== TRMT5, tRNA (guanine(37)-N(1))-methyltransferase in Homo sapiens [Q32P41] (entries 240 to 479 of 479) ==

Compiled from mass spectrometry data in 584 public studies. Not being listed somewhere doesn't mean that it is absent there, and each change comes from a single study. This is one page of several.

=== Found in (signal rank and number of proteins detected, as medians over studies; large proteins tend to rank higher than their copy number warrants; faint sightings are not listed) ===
  ARPE-19 cells — #3700 of 8300 (1 study)
  MD55A3 cells — #3500 of 7700 (1 study)
  OCI-AML3 cells — #2900 of 5200 (2 studies, 2700 to 3200)
  LPS141 cells — #3300 of 6600 (1 study)
  MRC-5 cells — #2800 of 4700 (2 studies, 2500 to 3100)
  THP-1 macrophages — #3000 of 5600 (3 studies, 1000 to 3500)
  OCI-AML5 cells — #3100 of 5900 (1 study)
  iPSC-derived neurons — #3500 of 7400 (4 studies, 2100 to 4400)
  Huh7 cells (Homo sapiens with Severe acute respiratory syndrome coronavirus 2) — #3500 of 7600 (1 study)
  22Rv1 cells — #3200 of 6000 (4 studies, 790 to 3800)
  mobilized peripheral blood CD34+ cells — #3800 of 8300 (1 study)
  brain endothelial cells — #3800 of 8500 (1 study)
  tumor pericytes — #3100 of 5600 (1 study)
  BT40 cells — #2800 of 4600 (1 study)
  neuroblastoma cells — #2600 of 3800 (1 study)
  HAP1 cells — #3500 of 7100 (9 studies, middle half 2700 to 3800)
  HCT-15 cells — #3200 of 5900 (2 studies, 2000 to 4300)
  aortic endothelial cells — #3900 of 8600 (1 study)
  SK-HEP-1 cells — #2500 of 3600 (1 study)
  HEK293 cells — #3500 of 7100 (29 studies, middle half 2800 to 4100)
  Ishikawa cells — #3400 of 6800 (1 study)
  soleus muscle — #3200 of 5800 (1 study)
  medulloblastoma — #3700 of 7700 (2 studies, 3200 to 4100)
  RPMI-8226 cells — #3300 of 6200 (2 studies)
  pericytes (Homo sapiens with Human immunodeficiency virus 1 with Severe acute respiratory syndrome coronavirus 2) — #3400 of 6500 (1 study)
  pericytes (Homo sapiens with Severe acute respiratory syndrome coronavirus 2) — #3400 of 6500 (1 study)
  PL-21 cells — #3200 of 5700 (1 study)
  iPSC-derived midbrain progenitor cells — #3500 of 6700 (1 study)
  cervical squamous cell carcinoma cells — #3400 of 6300 (1 study)
  Flp-In T-REx 293 cells — #3900 of 8300 (1 study)
  LGG275 astrocytoma cells — #3100 of 5300 (1 study)
  colon organoids — #3700 of 7500 (1 study)
  HUVEC — #4000 of 8900 (2 studies, 3800 to 4300)
  mammary xenograft tumor (Homo sapiens with Mus musculus) — #3900 of 8100 (1 study)
  SW1463 cells — #4000 of 8600 (1 study)
  HEL92.1.7 cells — #3300 of 5800 (1 study)
  NALM-6 cells — #3900 of 8100 (1 study)
  SiHa cells (Homo sapiens with Human papillomavirus type 16) — #2700 of 3900 (1 study)
  TT cells — #3900 of 8100 (1 study)
  T2 cells — #3000 of 4700 (1 study)
  THP-1 cells (Homo sapiens with Semliki Forest virus) — #3000 of 4900 (1 study)
  synovial membrane — #3600 of 7000 (1 study)
  hepatocytes — #3100 of 5200 (1 study)
  QBI-293 cells — #3600 of 7000 (1 study)
  iPSC-derived cardiomyocyte differentiation culture — #2900 of 4400 (1 study)
  cancer-associated fibroblasts — #3600 of 6700 (2 studies, 3500 to 3600)
  SK-MEL-147 cells — #3900 of 8000 (1 study)
  OE33 cells — #3200 of 5500 (1 study)
  mesenchymal stem cells — #3600 of 6900 (2 studies, 3500 to 3800)
  HMC3 cells — #4000 of 8100 (2 studies, 2800 to 5100)
  N/TERT-1 keratinocytes — #3700 of 6900 (1 study)
  mesangial cells — #3600 of 6800 (1 study)
  low-grade serous ovarian carcinoma cell lines — #3300 of 5500 (1 study)
  PNT1A cells — #3200 of 5300 (1 study)
  OPM-2 cells — #4000 of 8100 (1 study)
  IGROV1 cells — #3200 of 5200 (1 study)
  limbal epithelial stem cells — #2800 of 4100 (1 study)
  SKOV3-IP1 cells — #3500 of 6300 (1 study)
  choroid plexus organoids — #3500 of 6300 (1 study)
  SD-1 cells — #3400 of 5700 (1 study)
  MM.1S cells — #3700 of 7100 (2 studies, 3600 to 3900)
  dermal microvascular endothelial cells — #3700 of 6700 (2 studies, 3200 to 4100)
  cholangiocytes — #3900 of 7500 (1 study)
  K029A cells — #3700 of 6600 (1 study)
  placenta barrier model — #3800 of 7000 (1 study)
  pancreatic islets — #3800 of 6900 (1 study)
  HFF-1 cells (Homo sapiens with Human betaherpesvirus 5) — #3200 of 5100 (1 study)
  MM6 cells — #3500 of 5900 (1 study)
  kidney endothelial cells — #4200 of 8500 (1 study)
  A549 cells (Homo sapiens with Influenza B virus) — #3300 of 5300 (1 study)
  A375 cells — #3700 of 6800 (7 studies, 2900 to 4600)
  bronchial epithelial cells (Homo sapiens with Severe acute respiratory syndrome-related coronavirus) — #3300 of 5400 (1 study)
  proximal tubular epithelial cells — #3600 of 6400 (1 study)
  ML-2 cells — #3500 of 5800 (1 study)
  pancreas — #3600 of 6400 (1 study)
  lung endothelial cells — #4200 of 8500 (1 study)
  Hs 578T cells — #3400 of 5600 (2 studies, 2900 to 3900)
  SK-N-SH cells (Homo sapiens with Severe acute respiratory syndrome coronavirus 2) — #3100 of 4600 (1 study)
  hESC-derived organoids — #3900 of 7200 (1 study)
  medulloblastoma tumor — #4200 of 8300 (1 study)
  pancreatic neuroendocrine neoplasm — #3800 of 7000 (1 study)
  iPSC-derived cardiomyocytes — #3700 of 6500 (3 studies, 3700 to 3900)
  SU.86.86 cells — #4100 of 7900 (1 study)
  SK-MEL-28 cells — #4800 of 11000 (1 study)
  KYSE-270 cells — #4200 of 8300 (1 study)
  midbrain organoids — #3700 of 6300 (1 study)
  NIH:OVCAR-3 cells — #3200 of 4900 (1 study)
  T cells — #3100 of 4400 (1 study)
  CD4+ T cells — #4100 of 7700 (2 studies, 3900 to 4200)
  CD34+ hematopoietic stem/progenitor cells — #3900 of 7000 (1 study)
  bronchial epithelial cells — #3500 of 5500 (1 study)
  stem cell-derived cerebral organoids — #3500 of 5600 (1 study)
  A549-ACE2 cells (Homo sapiens with Severe acute respiratory syndrome-related coronavirus) — #3500 of 5700 (1 study)
  cortical organoids — #3700 of 6100 (1 study)
  T-REx-293 cells — #4000 of 7100 (2 studies, 3500 to 4500)
  differentiated neural progenitor cells — #3600 of 5900 (1 study)
  anterior lens capsule — #3500 of 5500 (1 study)
  JHOC-5 cells — #3900 of 6900 (2 studies, 3400 to 4400)
  HMy2.C1R cells — #4100 of 7700 (1 study)
  HFFF-TERT fibroblasts (Homo sapiens with human cytomegalovirus) — #3600 of 5800 (1 study)
  exocrine pancreas — #3900 of 6700 (1 study)
  gastric cancer cell lines — #4100 of 7500 (1 study)
  HBEC3-KT cells — #3200 of 4600 (1 study)
  breast — #3700 of 5900 (1 study)
  AGS cells — #3900 of 6500 (2 studies, 3300 to 4400)
  bronchial epithelial cells (Homo sapiens with Severe acute respiratory syndrome coronavirus 2) — #3500 of 5400 (1 study)
  MOLT-4 cells — #3800 of 6100 (1 study)
  blastocyst — #3600 of 5800 (1 study)
  OV81.2 cells — #4100 of 7200 (1 study)
  DKFZ-BT40 cells — #3600 of 5600 (1 study)
  synovial fibroblasts — #3700 of 6000 (1 study)
  RS4;11 cells — #3700 of 5800 (1 study)
  iPSC-derived retinal pigment epithelium — #4200 of 7600 (1 study)
  lung — #4800 of 9800 (2 studies, 3400 to 6200)
  cerebral organoids — #4200 of 7500 (3 studies, 2200 to 5000)
  Mono-Mac-6 cells — #3800 of 6000 (1 study)
  dermal fibroblasts — #3800 of 6200 (4 studies, 3600 to 4200)
  CaOV3 cells — #3500 of 5000 (1 study)
  Hep3B2.1-7 cells — #4000 of 6600 (1 study)
  U1 cells (Homo sapiens with Human immunodeficiency virus 1) — #4000 of 6400 (1 study)
  GAMG cells — #4300 of 7400 (1 study)
  leukemic stem/progenitor cells — #4400 of 7800 (1 study)
  cardiac endothelial cells — #4600 of 8400 (1 study)
  blood outgrowth endothelial cells — #4600 of 8300 (1 study)
  pancreatic tumor — #4600 of 8200 (2 studies, 4000 to 5200)
  MDA-MB-468 cells — #4200 of 6700 (3 studies, 2400 to 4300)
  iPSC-derived microglia — #4100 of 6500 (1 study)
  liver endothelial cells — #4700 of 8400 (1 study)
  JeKo-1 cells — #3900 of 5500 (1 study)
  umbilical vein endothelial cells — #4000 of 5900 (3 studies, 500 to 4500)
  Huh7 cells (Homo sapiens with MERS coronavirus) — #4300 of 6900 (1 study)
  BJ-5ta cells — #4200 of 6400 (1 study)
  brain — #4200 of 6300 (1 study)
  retinal pigment epithelium — #4500 of 7100 (1 study)
  IMR-90 cells — #4700 of 7500 (1 study)
  prostate cancer organoids — #4600 of 7100 (1 study)
  lentoid bodies — #5100 of 8700 (1 study)
  U937 cells — #4400 of 6400 (1 study)
  COR-L24 cells — #5100 of 8500 (1 study)
  iPSC-derived macrophages — #4700 of 7200 (2 studies, 3500 to 5800)
  SEM cells — #5000 of 8100 (1 study)
  A431 cells — #5000 of 7900 (3 studies, 2900 to 5300)
  valve interstitial cells — #4900 of 7600 (1 study)
  liver metastasis — #4800 of 7000 (1 study)
  endothelial colony forming cells — #5200 of 8300 (1 study)
  head and neck squamous cell carcinoma tumor — #5900 of 9200 (1 study)

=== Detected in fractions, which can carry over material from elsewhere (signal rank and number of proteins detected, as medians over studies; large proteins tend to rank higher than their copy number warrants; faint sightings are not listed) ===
  AC16 cells, extracellular vesicles — #360 of 2000 (1 study)
  SH-SY5Y cells, mitochondria — #790 of 3000 (1 study)
  fibroblasts, cytosol (Homo sapiens with Murine respirovirus) — #1400 of 5900 (1 study)
  fibroblasts, cytosol — #1500 of 6100 (1 study)
  HEK293F cells, cytoplasm — #1600 of 5700 (1 study)

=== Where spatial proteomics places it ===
  cytosol — U2OS cells, SGBS preadipocytes, A549 cells
  nucleus — NCI-H1568 cells, NCI-H1975 cells, NCI-H2009 cells

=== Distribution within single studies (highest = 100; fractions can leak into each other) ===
  induced pluripotent stem cells 100, embryoid bodies 84, foreskin fibroblasts 53
  HL-60 cells 100, ME-1 cells 80, SET-2 cells 75, KG-1a cells 75, down to U-937 cells 26
  MN-60 cells 100, A3 cells 88, Jurkat cells 83, PF-382 cells 67, down to COG-LL-394h cells 17
  SK-N-AS cells 100, Jurkat cells 67, HEK293T cells 67, CAL-33 cells 47
  U2OS cells 100, HCT116 cells 76, HEK293T cells 65, RPE1 cells 54
  HuH-1 cells 100, PH5CH hepatocytes 88, HLE cells 72, HepG2 cells 69, down to PLC/PRF/5 cells 40
  NCI-H1975 cells 100, NCI-H2030 cells 90, BLM cells 85, Jurkat cells 68, down to A431 cells 39
  MIA PaCa-2 cells 100, HPAC cells 40, Panc 10.05 cells 37, PANC-1 cells 33, down to AsPC-1 cells 22
  U2OS cells 100, RKO cells 53, MCF7 cells 48, LNCaP cells 45, down to GAMG cells 5
  PH5CM-LTb1 cells 100, PH5CH-LTm cells 94, HuH-1 cells 92, PH5CH cells 80, down to PLC/PRF/5 cells 36
  fractions of neural stem cells: cytosol 100, whole 82, nucleus 34
  fractions of MDA-MB-231 cells: small extracellular vesicles 100, motile vesicles 44, blebbisomes 26, large extracellular vesicles 22

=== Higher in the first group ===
  primary B cells isolated from human peripheral blood and cultured; EBV infection (2 days) vs uninfected: 1.4x (n=3)
  primary B cells isolated from human peripheral blood and cultured; EBV infection (4 days) vs uninfected: 1.9x (n=3)
  primary B cells isolated from human peripheral blood and cultured; EBV infection (7 days) vs uninfected: 1.7x (n=3)
  primary B cells isolated from human peripheral blood and cultured; EBV infection (14 days) vs uninfected: 1.6x (n=3)
  primary B cells isolated from human peripheral blood and cultured; EBV infection (28 days) vs uninfected: 1.5x (n=3)
  primary normal human bronchial epithelial cells (NHBE) grown in culture; DZNep vs vehicle, SARS-CoV-2 infected: 1.8x (n=6)
  crude chromatin fraction of human HEK293 cells; heat shock vs control: 3.8x (n=3)
  crude chromatin fraction of human HEK293 cells; heat shock followed by recovery vs control: 2.6x (n=3)
  hepatic progenitor cells (day 9 of differentiation) derived from human embryonic stem cells; HNF4A DNA-binding domain deletion vs wild type, at day 9: 2.1x (n=4)
  human induced pluripotent stem cells 201B7 vs human dermal fibroblasts HDF1388 in culture; iPSC 201B7 vs parental dermal fibroblasts: 1.9x (n=3)
  liver tissue from patients with hepatocellular carcinoma; hepatocellular carcinoma tumor vs adjacent non-tumor tissue: 2.6x (n=124)
  human PaTu-8902 pancreatic cancer cells; 5 uM brequinar (7 days) vs DMSO: 1.5x (n=3)
  human PC-3 prostate cancer cells; long-term zinc treatment vs untreated: 2.2x (n=3)
  human RD embryonal rhabdomyosarcoma cells; STAU1 knockdown vs control: 1.7x (n=3)
  in vitro stimulated primary human T cells; chronic vs acute stimulation at day 8: 2.3x (n=3)
  human U251 glioblastoma cells under continuous temozolomide treatment; temozolomide for 10 days vs untreated: 1.5x (n=5)
  human U-2 OS osteosarcoma cells; 32 °C vs 37 °C in non-silencing control cells: 1.7x (n=4)
  tissue-engineered human veins; reconditioning with whole blood vs decellularized: 2.5x (n=15)

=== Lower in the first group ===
  human 22Rv1 prostate cancer cells; long-term zinc treatment vs untreated: 2.1x (n=3)
  human BT-549 breast cancer cells vs human MCF-10A breast epithelial cells; BT-549 triple-negative breast cancer cells vs non-tumorigenic MCF-10A cells: 1.6x (n=9)
  10-week cortical organoids differentiated from human induced pluripotent stem cells vs human induced pluripotent stem cells (UCLiOO017-A-1 line); cortical organoids (IDMA medium) vs undifferentiated iPSCs: 2x (n=3)
  10-week cortical organoids differentiated from human induced pluripotent stem cells vs human induced pluripotent stem cells (UCLiOO017-A-1 line); cortical organoids (BrainPhys medium) vs undifferentiated iPSCs: 2.4x (n=3)
  human NCI-H1299 lung adenocarcinoma cells; PFN1 overexpression vs empty vector: 3.2x (n=3)
  human FreeStyle 293-F (HEK293) suspension cells; AAV5 triple transfection (72 h) vs mock transfection: 2.3x (n=3)
  human HEK293T cells; chronic heat stress 39 °C for 4 days vs 37 °C, wild type: 2.2x (n=3)
  human HEK293T cells; chronic heat stress 39 °C for 4 days vs 37 °C, Hsp90α knockout: 1.7x (n=3)
  human HEK293T cells; chronic heat stress 39 °C for 4 days vs 37 °C, Hsp90β knockout: 1.8x (n=3)
  human HT-1080 fibrosarcoma cells; elesclomol with CuCl2 vs vehicle (DMSO): 1.3x (n=3)
  human imBMEP-A immortalized bone marrow erythroid progenitor cells; day 7 vs day 0 of differentiation: 2.1x (n=8)
  induced hepatocytes differentiated from human iPSCs in culture vs human induced pluripotent stem cells; induced hepatocytes vs iPSCs, both control: 2.6x (n=5)
  human iPSC-derived cardiomyocytes; day 60 vs day 5 of maturation, wild type: 2.8x (n=3)
  human iPSC-derived endothelial cells vs human induced pluripotent stem cells; iPSC-derived endothelial cells (day 21) vs undifferentiated iPSCs: 2.1x (n=3)
  human induced pluripotent stem cells differentiated into keratinocytes in culture; day 17 of differentiation vs day 0: 1.5x (n=5)
  human KOLF2.1J iPSCs differentiated into neurons in culture; day 10 of neuronal differentiation vs undifferentiated iPSCs: 1.5x (n=5)
  human KOLF2.1J iPSCs differentiated into neurons in culture; day 14 of neuronal differentiation vs undifferentiated iPSCs: 2x (n=5)
  human KOLF2.1J iPSCs differentiated into neurons in culture; day 21 of neuronal differentiation vs undifferentiated iPSCs: 2.2x (n=5)
  human KOLF2.1J iPSCs differentiated into neurons in culture; day 28 of neuronal differentiation vs undifferentiated iPSCs: 2.1x (n=5)
  human Ff-I01 iPSCs differentiated into hepatocyte-like cells in 2D culture; day 7 of differentiation vs day 0 iPSCs: 1.3x (n=3)
  human Ff-I01 iPSCs differentiated into hepatocyte-like cells in 2D culture; day 9 of differentiation vs day 0 iPSCs: 1.5x (n=3)
  human Ff-I01 iPSCs differentiated into hepatocyte-like cells in 2D culture; day 11 of differentiation vs day 0 iPSCs: 1.9x (n=3)
  human Ff-I01 iPSCs differentiated into hepatocyte-like cells in 2D culture; day 13 of differentiation vs day 0 iPSCs: 2.5x (n=3); this study has 2 more such comparisons
  human LNCaP cells grown in charcoal-stripped serum medium; 10 nM R1881 vs ethanol vehicle: 1.8x (n=3)
  human MCF10A cells; TGF-β1 (10 days) vs untreated: 1.4x (n=2)
  human MDA-MB-231 breast cancer cells; palbociclib (7 days) vs DMSO, in serum-containing medium: 1.5x (n=2)
  human MDA-MB-231 breast cancer cells; palbociclib (7 days) vs DMSO, serum-free medium for the last 24 h: 1.4x (n=3)
  primary human myotubes differentiated in culture from skeletal muscle myoblasts in serum-free medium; IGF1 supplementation vs none, day 5 of differentiation: 1.8x (n=4)
  primary human myotubes differentiated in culture from skeletal muscle myoblasts in serum-free medium; IGF1 supplementation vs none, day 7 of differentiation: 2x (n=4)
  primary human myotubes differentiated in culture from skeletal muscle myoblasts in serum-free medium; IGF1 supplementation vs none, day 8 of differentiation: 1.8x (n=4)
  primary human myotubes differentiated in culture from skeletal muscle myoblasts in serum-free medium; IGF1 supplementation vs none, day 9 of differentiation: 2.2x (n=4); this study has 2 more such comparisons
  human ReNcell neural stem cells differentiated into neurons; day 8 vs day 0 of neuronal induction, 2D culture: 1.4x (n=2)
  human RPE1 cells arrested in G1 with palbociclib; palbociclib alone (enlarged) vs palbociclib plus Torin1 for 6 days: 1.7x (n=3)
  human umbilical vein endothelial cells (HUVEC) cultured under flow or static conditions; laminar shear stress vs static: 2.3x (n=4)
  human umbilical vein endothelial cells (HUVEC) cultured under flow or static conditions; laminar vs oscillatory shear stress: 2.1x (n=4)
  human WI-38 fibroblast cells; aging vs control: 1.6x

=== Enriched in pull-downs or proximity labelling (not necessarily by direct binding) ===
  streptavidin pull-downs from human HEK293 cells; EHMT2-BirA*Flag pull-down vs BirA*Flag alone: 5.2x (n=3)
  APEX2 proximity-labelling streptavidin pull-downs from human HEK293 Flp-In T-REx cells; APEX2-ULK1 vs APEX2 alone, both with FIP200 siRNA: 2.5x (n=3)
  StcE E447D mucin pull-downs from human K562 leukemia cell lysate vs human K562 leukemia cell lysate; StcE E447D pull-down vs unenriched lysate: 31x (n=3)
  RIME pull-downs from human LNCaP prostate cancer cells; ARNTL pull-down vs IgG, cells in FBS: quantified only in ARNTL FBS (n=4)

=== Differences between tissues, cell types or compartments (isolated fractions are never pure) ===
  Homo sapiens CD4+ T cells; nucleus vs cytosol, resting cells: 2.3x lower (n=3)
  Homo sapiens CD4+ T cells; membrane/organelle fraction vs cytosol, resting cells: 1.4x lower (n=3)
  Homo sapiens; fibroblasts vs iPSCs: 1.9x lower (n=3)
  Homo sapiens HEK293F cells; nuclear fraction vs cytoplasmic fraction: 1.8x lower (n=4)
  human HEK293T cells expressing cleavable epitope-tagged REEP5; microsomes vs cell lysate: 1.5x lower (n=3)
  Homo sapiens; HT-29 cells vs iPSCs: 1.5x lower (n=3)
  Homo sapiens; HUVECs vs iPSCs: 2.9x lower (n=3)
  sorted cells of the IDH1-mutant astrocytoma-derived line LGG275 after growth factor withdrawal; CD44-negative GLAST-negative oligodendrocyte-like cells vs CD44-positive GLAST-positive astrocyte-like cells: 2.2x higher (n=3)
  extracellular vesicles from human MDA-MB-231 breast cancer cells; MoVes vs small EVs: 2.1x lower (n=3)
  human neural stem cells; nucleus vs whole cell input: 2.2x lower (n=4)
  human neural stem cells; nucleus vs cytosol: 2.8x lower (n=4)
  Homo sapiens; PC3 vs 22RV1 cells, both vehicle controls in full medium: 3.3x higher (n=2)

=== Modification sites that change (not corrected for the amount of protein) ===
  K490 acetylation (Q32P41): human HAP1 cells; MS-275 (3 µM, 24 h) vs untreated: 1.7x higher (n=3)
  T494 phosphorylation (Q32P41): human retinal pigment epithelial cells; USP7 inhibitor (2 h) vs untreated: 1.7x higher (n=3)
  T494 phosphorylation (Q32P41): human retinal pigment epithelial cells; USP7 inhibitor (4 h) vs untreated: 1.5x higher (n=2)
  T494 phosphorylation (Q32P41): human retinal pigment epithelial cells; okadaic acid vs untreated: 1.4x higher (n=3)
  T494 phosphorylation (Q32P41): human RPE1 epithelial cells; DYRK1B-SFB overexpression (doxycycline, 36 h) vs DYRK1B control line: 2.7x higher (n=2)